TP53BP1 (Tumor protein p53 binding protein 1), Chlorocebus sabaeus [A0A0D9R9T7]

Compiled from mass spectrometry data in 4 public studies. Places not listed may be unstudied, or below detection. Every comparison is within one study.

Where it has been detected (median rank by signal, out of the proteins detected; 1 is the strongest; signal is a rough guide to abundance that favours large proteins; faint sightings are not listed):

  COS-7 cells: #900 of 7900 (1 study)
  Vero E6 cells (Chlorocebus sabaeus with Severe acute respiratory syndrome coronavirus 2): #940 of 4400 (3 studies, 860 to 1100)
  Vero E6 cells: #1700 of 5100 (2 studies, 790 to 2500)